# Ccdc88a (Girdin), Mus musculus

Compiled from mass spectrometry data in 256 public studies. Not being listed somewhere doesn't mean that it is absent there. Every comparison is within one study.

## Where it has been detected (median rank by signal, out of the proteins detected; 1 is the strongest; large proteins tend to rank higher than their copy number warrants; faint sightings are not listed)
* liver sinusoidal endothelial cells — no. 250 of 6500 (1 study)
* hippocampal CA pyramidal cell layer — no. 210 of 3800 (1 study)
* cortical neurons (Mus musculus with West Nile virus) — no. 380 of 4800 (1 study)
* spinal cord stem cell cultures — no. 460 of 4900 (1 study)
* embryo head — no. 640 of 7400 (1 study)
* mammary tumor cells — no. 480 of 2700 (1 study)
* primary neurons — no. 940 of 9200 (1 study)
* ML-1 cells — no. 850 of 7000 (1 study)
* MH22a cells — no. 880 of 6300 (1 study)
* NSC-34 cells — no. 970 of 6300 (1 study)
* urine — no. 310 of 640 (1 study)
* B16-F10 cells — no. 1100 of 7400 (1 study)
* fibroblasts — no. 1300 of 7900 (1 study)
* thalamus — no. 1400 of 8800 (1 study)
* cultured hippocampal neurons — no. 1000 of 4400 (1 study)
* cortical astrocytes — no. 1200 of 6500 (1 study)
* spinal cord neural stem cells — no. 1100 of 5400 (1 study)
* E0771 cells — no. 1200 of 6000 (1 study)
* cortical cultures — no. 1100 of 4200 (1 study)
* posterior presomitic mesoderm — no. 1500 of 7400 (1 study)
* muscle stem cells — no. 1500 of 6900 (1 study)
* prefrontal cortex — no. 1300 of 5600 (4 studies, 880 to 2800)
* cortical neurons — no. 1300 of 5200 (8 studies, middle half 780 to 2100)
* Purkinje cells — no. 970 of 2600 (1 study)
* anterior presomitic mesoderm — no. 1600 of 7500 (1 study)
* bone marrow inflammatory monocytes — no. 1600 of 6700 (1 study)
* alveolar macrophages — no. 1200 of 4000 (1 study)
* olfactory bulb — no. 1400 of 5200 (2 studies, 1000 to 1800)
* forebrain — no. 1700 of 7600 (1 study)
* cortical cultures (Mus musculus with Human alphaherpesvirus 1) — no. 1300 of 4100 (1 study)
* somites — no. 1700 of 7500 (1 study)
* testis — no. 1900 of 7200 (6 studies, 580 to 5200)
* MutuDC cells — no. 1800 of 6400 (1 study)
* Hoxb8-derived macrophages — no. 1500 of 4300 (1 study)
* N9 microglia — no. 1800 of 6300 (1 study)
* cerebral cortex — no. 1800 of 6300 (11 studies, middle half 1400 to 2700)
* neural stem cells — no. 1500 of 4000 (3 studies, 350 to 2900)
* retina — no. 2000 of 7300 (3 studies, 490 to 3000)
* hippocampus — no. 1700 of 5000 (21 studies, middle half 1200 to 3100)
* cortical GFP-negative cells — no. 1500 of 3900 (2 studies, 550 to 2500)
* neocortex — no. 1800 of 5100 (1 study)
* lung tumor — no. 1600 of 4400 (1 study)
* NIH-3T3 cells — no. 1900 of 5700 (5 studies, 1700 to 3400)
* calvarial osteoblasts — no. 1800 of 4800 (1 study)
* spermatocytes — no. 2200 of 7000 (1 study)
* brain — no. 2100 of 5900 (28 studies, middle half 950 to 3100)
* striatum — no. 2200 of 5800 (6 studies, 330 to 3100)
* embryonic fibroblasts — no. 2300 of 6500 (16 studies, middle half 2000 to 3700)
* inhibitory forebrain neurons — no. 1800 of 3800 (1 study)
* mixed forebrain culture — no. 1800 of 3300 (1 study)
* round spermatids — no. 2500 of 6100 (2 studies, 2000 to 3000)
* hippocampal neurons — no. 2800 of 7300 (2 studies, 2700 to 2900)
* embryonic cerebral cortex — no. 2600 of 6200 (2 studies, 1900 to 3300)
* glomeruli — no. 3300 of 9700 (1 study)
* B cells — no. 2900 of 7500 (1 study)
* diaphragm — no. 2600 of 6100 (1 study)
* spinal cord — no. 2500 of 5300 (2 studies, 1600 to 3300)
* bone marrow-derived macrophages — no. 2900 of 7100 (4 studies, 1500 to 5500)
* midbrain — no. 2400 of 5100 (1 study)
* kidney — no. 2700 of 6300 (4 studies, 2400 to 3800)
* cerebellum — no. 2700 of 5700 (8 studies, middle half 1600 to 3100)
* lung adenocarcinoma cells — no. 2600 of 5500 (1 study)
* spermatogonia — no. 3000 of 7300 (1 study)
* Neuro-2a cells — no. 3100 of 7200 (2 studies, 2100 to 4000)
* head — no. 2800 of 5800 (1 study)
* CD8+ T cells — no. 3300 of 7700 (4 studies, 2600 to 4100)
* spleen — no. 3000 of 6300 (6 studies, 1200 to 5200)
* brainstem — no. 2200 of 3300 (1 study)
* submandibular gland — no. 2400 of 3900 (1 study)
* cortico-hippocampal neurons — no. 2400 of 3800 (1 study)
* tenocytes — no. 3100 of 6200 (1 study)
* C2C12 cells — no. 3100 of 6100 (2 studies, 2400 to 3700)
* heart — no. 2800 of 4900 (3 studies, 2600 to 4900)
* neuroblastoma tumor — no. 3600 of 8200 (2 studies, 2800 to 4400)
* Pfa1 cells — no. 2500 of 4100 (1 study)
* BV-2 cells — no. 3400 of 7100 (2 studies, 2200 to 4600)
* astrocytes — no. 3300 of 6800 (2 studies, 1600 to 5100)
* muscle — no. 2500 of 3500 (1 study)
* microglia — no. 3000 of 5400 (2 studies, 2300 to 3800)
* bone marrow — no. 3600 of 7600 (2 studies, 3500 to 3800)
* liver — no. 3200 of 5700 (6 studies, 520 to 4200)
* podocytes — no. 3600 of 7400 (1 study)
* bEnd.3 cells — no. 3100 of 5300 (2 studies, 2700 to 3500)
* corpus callosum — no. 3100 of 5100 (2 studies, 2400 to 3900)
* iKras PDAC cells — no. 3200 of 5100 (1 study)
* primary myoblasts — no. 3500 of 6000 (1 study)
* embryonic stem cells — no. 3600 of 6100 (7 studies, 2800 to 5100)
* MIN6 cells — no. 4200 of 8300 (1 study)
* Ba/F3 cells — no. 3500 of 5700 (1 study)
* spinal cord macrophages — no. 4200 of 8400 (1 study)
* mast cells — no. 3800 of 6600 (1 study)
* neural retina — no. 3700 of 6200 (2 studies, 2900 to 4500)
* colon — no. 3900 of 6600 (2 studies, 1400 to 6300)
* RAW264.7 cells — no. 3600 of 5500 (2 studies, 3100 to 4100)
* CGR8 cells — no. 3700 of 6000 (1 study)
* preosteoclasts — no. 3600 of 5600 (1 study)
* MEF cells — no. 3400 of 5100 (1 study)
* stomach — no. 4200 of 7700 (1 study)
* blood progenitor cells — no. 4400 of 8300 (1 study)
* mIMCD-3 cells — no. 3500 of 5100 (2 studies, 3200 to 3700)
* femur — no. 3900 of 6200 (1 study)
* lung fibroblasts — no. 4200 of 7100 (1 study)
* lung — no. 4300 of 7500 (4 studies, 1700 to 5300)
* gastruloids — no. 3700 of 5500 (1 study)
* IMG microglial cells — no. 4600 of 8100 (1 study)
* hypothalamus — no. 4100 of 6700 (4 studies, 3700 to 4200)
* thoracic aorta — no. 4500 of 7900 (1 study)
* Th2 cells — no. 4400 of 7200 (1 study)
* cardiac outflow tract — no. 4200 of 6200 (1 study)
* pancreatic islets — no. 4800 of 8500 (2 studies, 4400 to 5300)
* pelvis — no. 4200 of 6100 (1 study)
* visceral adipose tissue — no. 5200 of 8700 (1 study)
* hepatoma cells — no. 5200 of 8600 (1 study)
* pluripotent stem cells — no. 4800 of 7000 (1 study)
* subcutaneous adipose tissue — no. 5500 of 8700 (1 study)
* ovary — no. 5400 of 7900 (1 study)

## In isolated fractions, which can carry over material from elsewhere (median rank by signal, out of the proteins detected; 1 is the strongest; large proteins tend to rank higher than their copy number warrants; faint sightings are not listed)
* keratinocytes, culture medium — no. 30 of 330 (1 study)
* cerebral cortex, synaptoneurosomes — no. 620 of 8600 (1 study)
* hippocampus, cytosol — no. 1000 of 7800 (1 study)
* hippocampus, synaptosomes — no. 940 of 6400 (2 studies, 800 to 1100)
* cerebral cortex, synaptosomes — no. 960 of 6400 (2 studies, 840 to 1100)
* cerebral cortex, cytosol — no. 1200 of 8200 (1 study)
* brain, membranes — no. 900 of 4300 (2 studies, 760 to 1000)
* spinal cord, insoluble fraction — no. 1100 of 3800 (1 study)

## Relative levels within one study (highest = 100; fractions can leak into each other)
* brain 100, kidney 42, liver 35
* brain 100, liver 31, kidney 30
* dorsal spinal cord 100, sciatic nerve 36, dorsal root ganglion 31
* fractions of 4T1 cells: motile vesicles 100, 2800 g pellet 23, small extracellular vesicles 17, blebbisomes 16, down to large extracellular vesicles 15

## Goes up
* activated vs naive, in primary B cells from mouse lymph nodes: quantified only in Activated control (n=3)
* 4 weeks high-fat diet then 4 weeks chow vs 8 weeks regular chow, in epididymal visceral white adipose tissue of mice: 3.6× (n=5)
* 96 h vs 0 h, in mouse embryonic stem cell-derived gastruloids: 1.6× (n=3)
* LPS (12 h) vs untreated, in immortalised bone marrow-derived macrophages (iBMDM) from mice, control sgRNA: 1.7× (n=4)
* ethanol vs untreated, in Bbs4 knockout cells, in mouse kidney medullary (KM) cells: quantified only in Bbs4 KO EtOH (n=3)
* tirapazamine-resistant subline (kept in 5 µM tirapazamine) vs parental line, in mouse MH22a hepatoma cells: 1.4× (n=3)
* 4F mini-oocytes (day 21) vs in vivo fully grown oocytes, in oocyte-like cells (mini-oocytes) induced in culture from mouse embryonic stem cells vs fully grown oocytes collected from ovaries of mice: 1.5× (n=3)
* E15.5 vs E14, in neocortex lysate of CD-1 mice: 2.1× (n=3)
* valinomycin vs vehicle, in mouse NIH-3T3 fibroblasts: 1.6× (n=3)
* heat stress vs control, in mouse RAW264.7 macrophage cells: 2.5× (n=3)
* Pkp2 conditional knockout vs control, in right ventricle of mice: 1.4× (n=5)

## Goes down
* MYCi361 vs untreated, both activated, in primary B cells from mouse lymph nodes: 2.9× (n=3)
* TLR9 ligand added vs none, in wild-type B cells stimulated with anti-IgM and anti-CD40, in splenic CD23+ B cells from mice, purified and stimulated in vitro: 1.7× (n=4)
* TLR9 ligand added vs none, in Rock1 knockout B cells stimulated with anti-IgM and anti-CD40, in splenic CD23+ B cells from mice, purified and stimulated in vitro: 1.9× (n=4)
* 4 weeks vs 1 week of age, in brain of C57BL/6J mice: 1.8× (n=9)
* CYLD-deficient vs wild-type, day 3 of reprogramming, in mouse embryonic fibroblasts and early iPSC colonies during reprogramming with Yamanaka factors: 1.9× (n=3)
* CYLD-deficient vs wild-type, day 4 of reprogramming, in mouse embryonic fibroblasts and early iPSC colonies during reprogramming with Yamanaka factors: 1.8× (n=3)
* day 3 vs day 0 of reprogramming, CYLD-deficient, in mouse embryonic fibroblasts and early iPSC colonies during reprogramming with Yamanaka factors: 1.7× (n=3)
* Clpp knockout plus Lonp1 knockdown vs control, in immortalized mouse embryonic fibroblasts: 2.1× (n=3)
* 48 h of epiblast-like cell induction vs untreated, in mouse embryonic stem cells (E14TG2a) differentiated towards epiblast-like cells: 2.2× (n=4)
* 72 h of epiblast-like cell induction vs untreated, in mouse embryonic stem cells (E14TG2a) differentiated towards epiblast-like cells: 2× (n=4)
* epiblast-like stem cells (72 h) vs 2iL ground state, in mouse E14Tg2a embryonic stem cells: 1.8× (n=3)
* 2iL to serum/LIF for 3 days vs 2iL, in mouse E14Tg2a embryonic stem cells: 1.9× (n=3)
* 2iL to serum/LIF for 7 days vs 2iL, in mouse E14Tg2a embryonic stem cells: 1.9× (n=3)
* CCl4 vs olive oil control, in liver of male C57BL/6 mice: 1.4× (n=3)
* osmotic stress (sucrose 450 mosm/L, 24 h) vs control medium, both mock transfected, in mouse embryonic fibroblast (MEF) cells: 1.9× (n=5)
* osmotic stress (sucrose 450 mosm/L, 24 h) vs control medium, both Bpgm knockdown, in mouse embryonic fibroblast (MEF) cells: 1.6× (n=5)
* APP NL-G-F knock-in vs wild type, 12 months old, in CD11b-positive microglia isolated from cerebrum of mice: 2.6× (n=3)
* Mov10l1 conditional knockout vs littermate control, in testes of adult mice: 3× (n=5)

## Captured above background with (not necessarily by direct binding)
* astrocyte TurboID pull-down vs tdTomato control pull-down, both PBS-injected, in streptavidin pull-downs of biotinylated proteins from cortex of adult mice with astrocyte-specific AAV expression: 2.6× (n=3)
* anti-MYT1L pull-down vs IgG control, in wild-type mice, in immunoprecipitates from brain hemispheres of newborn (P0) mice: 16× (n=3)
* anti-MYT1L pull-down vs IgG control, in homozygous Myt1l mutant mice, in immunoprecipitates from brain hemispheres of newborn (P0) mice: 11× (n=3)
* β17-mCherry pull-down vs mCherry alone, in anti-mCherry immunoprecipitates from lentivirally transduced primary cortical neurons of mouse embryos cultured in vitro: 12× (n=4)
* β23-mCherry pull-down vs mCherry alone, in anti-mCherry immunoprecipitates from lentivirally transduced primary cortical neurons of mouse embryos cultured in vitro: 21× (n=4)
* anti-GR pull-down vs IgG pull-down, in wild-type cells, in anti-GR ChIP pull-downs from mouse embryonic fibroblasts: quantified only in wild-type GR (n=3)
* FLAG-Eif4a2 PTC pull-down vs empty FLAG vector, in anti-FLAG pull-downs from Eif4a2-knockout mouse embryonic stem cells: quantified only in Eif4a2 PTC (n=3)
* TRF2 ChIP vs IgG ChIP, in ChIP pull-downs of crosslinked chromatin from mouse R1E embryonic stem cells: 2.4× (n=4)
* cilia-targeted BioID2 vs BioID2 alone, both wild type, in streptavidin pull-downs from biotin-labelled mouse IMCD3 cells: 110× (n=6, technical repeats)
* cilia-targeted BioID2 vs BioID2 alone, in Dlg1 knockout cells, in streptavidin pull-downs from mouse IMCD3 cells expressing BioID2 fusion constructs: 32× (n=6, technical repeats)
* BirA*-GIT1 proximity labelling vs BirA* alone, in streptavidin pull-downs of biotinylated proteins from mouse im-PSC-C2 pancreatic fibroblasts: 3.6× (n=3)
* BirA*-ILK proximity labelling vs BirA* control, in streptavidin pull-downs of biotinylated proteins from mouse im-PSC-C2 pancreatic fibroblasts: 3× (n=3)
* BirA*-p130Cas proximity labelling vs BirA* alone, in streptavidin pull-downs of biotinylated proteins from mouse im-PSC-C2 pancreatic fibroblasts: 2.8× (n=3)

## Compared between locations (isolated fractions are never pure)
* MoVes vs small EVs, in extracellular vesicles from mouse 4T1 breast cancer cells: 6.3× higher (n=3)
* MoVes vs large EVs, in extracellular vesicles from mouse 4T1 breast cancer cells: 4.8× higher (n=3)
* brain capillary fraction vs whole brain lysate, in Mus musculus: 1.9× lower (n=4)
* GFP-positive interneurons vs GFP-negative cells, both from sham mice, in Mus musculus: 1.7× lower (n=6)
* GFP-positive interneurons vs GFP-negative cells, both sham, in Mus musculus: 2× higher (n=6)
* dorsal spinal cord vs dorsal root ganglia, in Mus musculus: 3.2× higher (n=6)
* kidney vs brain, in Mus musculus: 2.4× lower (n=2)
* kidney vs brain, in Mus musculus: 3.3× lower (n=2)
* liver vs brain, in Mus musculus: 2.9× lower (n=2)
* liver vs brain, in Mus musculus: 3.3× lower (n=2)
* nucleus vs cytosol, in mouse neural stem cells: 1.5× lower (n=4)

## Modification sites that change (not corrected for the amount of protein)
* S1387 phosphorylation (Q5SNZ0): etoposide (0.5 µM, 4 h) vs untreated, in mouse embryonic stem cells grown in SILAC medium: 1.8× lower (n=2)
* S1417 phosphorylation (Q5SNZ0): insulin (100 nM, 10 min) vs no insulin, in control cells, in mouse 3T3-L1 adipocytes differentiated in culture: 3.7× higher (n=6)
* S1417 phosphorylation (Q5SNZ0): insulin (100 nM, 10 min) vs no insulin, in dexamethasone-treated cells, in mouse 3T3-L1 adipocytes differentiated in culture: 2.8× higher (n=4)
* S1417 phosphorylation (Q5SNZ0): insulin (100 nM, 10 min) vs no insulin, in TNF-treated cells, in mouse 3T3-L1 adipocytes differentiated in culture: 3.6× higher (n=4)
* S1417 phosphorylation (Q5SNZ0): insulin (100 nM, 10 min) vs no insulin, in MPQ-treated cells, in mouse 3T3-L1 adipocytes differentiated in culture: 3.4× higher (n=4); this study has 2 more such comparisons
* S1417 phosphorylation (Q5SNZ0): 32 °C vs 37 °C, both in 350 mOsm/l medium, in quiescent primary lung fibroblasts from mice, grown to confluence in culture: 1.3× lower (n=2)
* S1417 phosphorylation (Q5SNZ0): day 3 vs day 1 after plating, Erk1 R84H, in mouse NIH3T3 cell clones stably expressing human Erk1: 5.3× lower (n=3)
* S1417 phosphorylation (Q5SNZ0): BVD-523 vs no inhibitor, Erk1 R84S, day 3, in mouse NIH3T3 cell clones stably expressing human Erk1: 3.6× lower (n=3)
* S1567 phosphorylation (Q5SNZ0): dexamethasone vs untreated, both insulin-stimulated, in mouse 3T3-L1 adipocytes differentiated in culture: 1.6× lower (n=4)
* S1584 phosphorylation (Q5SNZ0): 30 min of epiblast-like cell induction vs untreated, in mouse embryonic stem cells (E14TG2a) differentiated towards epiblast-like cells: quantified only in 30 min (n=4)
* S1584+S1588 phosphorylation (Q5SNZ0): TrkC D240A;D242A knock-in vs wild type, in cortex of 4-6 week-old mice: 1.3× higher (n=4)
* S1588 phosphorylation (Q5SNZ0): insulin (100 nM, 10 min) vs no insulin, in control cells, in mouse 3T3-L1 adipocytes differentiated in culture: 2.2× higher (n=6)
* S1588 phosphorylation (Q5SNZ0): insulin (100 nM, 10 min) vs no insulin, in dexamethasone-treated cells, in mouse 3T3-L1 adipocytes differentiated in culture: 2.1× higher (n=4)
* S1588 phosphorylation (Q5SNZ0): insulin (100 nM, 10 min) vs no insulin, in TNF-treated cells, in mouse 3T3-L1 adipocytes differentiated in culture: 1.9× higher (n=4)
* S1588 phosphorylation (Q5SNZ0): insulin (100 nM, 10 min) vs no insulin, in MPQ-treated cells, in mouse 3T3-L1 adipocytes differentiated in culture: 2.6× higher (n=4); this study has 3 more such comparisons
* S1588 phosphorylation (Q5SNZ0): 30 min of epiblast-like cell induction vs untreated, in mouse embryonic stem cells (E14TG2a) differentiated towards epiblast-like cells: quantified only in 30 min (n=4)
* S1653 phosphorylation (Q5SNZ0): high KCl (56 mM, 5 min) vs low KCl (5.6 mM, 5 min), in cultured hippocampal neurons from mouse embryos (DIV21): 1.5× lower (n=4)
* S1654 phosphorylation (Q5SNZ0): Fgfr2 lacking exon 18 overexpression vs GFP, in mouse NMuMG mammary epithelial cells stably expressing the indicated construct: 1.6× higher (n=4)
* S1677 phosphorylation (Q5SNZ0): dexamethasone vs untreated, both insulin-stimulated, in mouse 3T3-L1 adipocytes differentiated in culture: 2.1× lower (n=4)
* S1677 phosphorylation (Q5SNZ0): dexamethasone vs untreated, both unstimulated, in mouse 3T3-L1 adipocytes differentiated in culture: 2.2× lower (n=4)
* S1702 phosphorylation (Q5SNZ0): dexamethasone vs untreated, both insulin-stimulated, in mouse 3T3-L1 adipocytes differentiated in culture: 2.2× lower (n=4)
* S1703 phosphorylation (Q5SNZ0): TrkC D240A;D242A knock-in vs wild type, in cortex of 4-6 week-old mice: 1.3× higher (n=4)
* S1704 phosphorylation (Q5SNZ0): dexamethasone vs untreated, both unstimulated, in mouse 3T3-L1 adipocytes differentiated in culture: 1.7× lower (n=4)
* S1704 phosphorylation (Q5SNZ0): high KCl (56 mM, 5 min) vs low KCl (5.6 mM, 5 min), in cultured hippocampal neurons from mouse embryos (DIV21): 1.5× lower (n=4)
* S1704 phosphorylation (Q5SNZ0): 450 mOsm/l medium vs 350 mOsm/l control, both at 37 °C, in quiescent primary lung fibroblasts from mice, grown to confluence in culture: 1.3× lower (n=2)
* S1704 phosphorylation (Q5SNZ0): 32 °C vs 37 °C, both in 350 mOsm/l medium, in quiescent primary lung fibroblasts from mice, grown to confluence in culture: 1.5× higher (n=2)
* S1704 phosphorylation (Q5SNZ0): day 3 vs day 1 after plating, Erk1 R84H, in mouse NIH3T3 cell clones stably expressing human Erk1: 3.9× higher (n=3)
* S1719 phosphorylation (Q5SNZ0): insulin stimulation vs no insulin, both untreated, in 3T3-L1 adipocytes differentiated in culture from fibroblasts: 2.4× higher (n=4)
* S1719 phosphorylation (Q5SNZ0): insulin (100 nM, 10 min) vs no insulin, in control cells, in mouse 3T3-L1 adipocytes differentiated in culture: 2.8× higher (n=6)
* S1719 phosphorylation (Q5SNZ0): insulin (100 nM, 10 min) vs no insulin, in dexamethasone-treated cells, in mouse 3T3-L1 adipocytes differentiated in culture: 4.4× higher (n=4)
* S1719 phosphorylation (Q5SNZ0): insulin (100 nM, 10 min) vs no insulin, in MPQ-treated cells, in mouse 3T3-L1 adipocytes differentiated in culture: 2.9× higher (n=4)
* S1719 phosphorylation (Q5SNZ0): day 3 vs day 1 after plating, Erk1 R84S, in mouse NIH3T3 cell clones stably expressing human Erk1: 3.5× lower (n=3)
* S1822 phosphorylation (Q5SNZ0): insulin (100 nM, 10 min) vs no insulin, in MPQ-treated cells, in mouse 3T3-L1 adipocytes differentiated in culture: 2.8× lower (n=4)
* S1822 phosphorylation (Q5SNZ0): P301S (PS19) tauopathy model vs wild type, in brain (anterior left hemisphere) of mice: 1.7× higher (n=4)
* S1822 phosphorylation (Q5SNZ0): BVD-523 vs no inhibitor, Erk1 R84S, day 3, in mouse NIH3T3 cell clones stably expressing human Erk1: 3.9× lower (n=3)
* S1822 phosphorylation (Q5SNZ0): Fgfr2 lacking exon 18 fused to Bicc1 vs full-length Fgfr2 fused to Bicc1, in mouse NMuMG mammary epithelial cells stably expressing the indicated construct: 1.9× lower (n=3)
* S1839 phosphorylation (Q5SNZ0): dexamethasone vs untreated, both unstimulated, in mouse 3T3-L1 adipocytes differentiated in culture: 3.6× lower (n=4)
* S233 and/or S237 phosphorylation (Q5SNZ0): dexamethasone vs untreated, both insulin-stimulated, in mouse 3T3-L1 adipocytes differentiated in culture: 2.3× lower (n=4)
* S233 and/or S237 phosphorylation (Q5SNZ0): dexamethasone vs untreated, both unstimulated, in mouse 3T3-L1 adipocytes differentiated in culture: 2.8× lower (n=4)
* S237 phosphorylation (Q5SNZ0): BCNU and auranofin (2 h) vs untreated, both stimulated with insulin, in 3T3-L1 adipocytes differentiated in culture from fibroblasts: 1.6× lower (n=4)
* S237 phosphorylation (Q5SNZ0): ruxolitinib and EPO vs EPO alone, wild-type JAK2, in mouse Ba/F3 pro-B cells expressing JAK2: 2× higher (n=4)
* S460 phosphorylation (Q5SNZ0): human ULK1 re-expression vs vector control, both starved in HBSS, in ULK1/ULK2 double knockout mouse embryonic fibroblasts: 13× higher (n=5)
* T1419 and/or T1421 phosphorylation (Q5SNZ0): dexamethasone vs untreated, both insulin-stimulated, in mouse 3T3-L1 adipocytes differentiated in culture: 2.8× lower (n=4)
* T1421 phosphorylation (Q5SNZ0): JAK2 V617F vs wild-type JAK2, both untreated, in mouse Ba/F3 pro-B cells expressing JAK2: quantified only in V617F untreated (n=4)
* T1421 phosphorylation (Q5SNZ0): Ybx1 shRNA knockdown vs non-targeting shRNA, in mouse Ba/F3 pro-B cells expressing JAK2 V617F: 1.7× higher (n=4)
* T1821 phosphorylation (Q5SNZ0): insulin (100 nM, 10 min) vs no insulin, in control cells, in mouse 3T3-L1 adipocytes differentiated in culture: quantified only in control insulin (n=6)
* Y1252 phosphotyrosine (Q5SNZ0): Fgfr2 lacking exon 18 vs full-length Fgfr2, in mouse NMuMG mammary epithelial cells stably expressing the indicated construct: 3.9× higher (n=3)
* Y1381 phosphotyrosine (Q5SNZ0): Fgfr2 lacking exon 18 vs full-length Fgfr2, in mouse NMuMG mammary epithelial cells stably expressing the indicated construct: 2.8× higher (n=3)
* Y1801 phosphorylation (Q5SNZ0): full-length Fgfr2 overexpression vs GFP, in mouse NMuMG mammary epithelial cells stably expressing the indicated construct: quantified only in Fgfr2-FL (n=4)
* Y1801 phosphorylation (Q5SNZ0): Fgfr2 lacking exon 18 overexpression vs GFP, in mouse NMuMG mammary epithelial cells stably expressing the indicated construct: quantified only in Fgfr2-dE18 (n=4)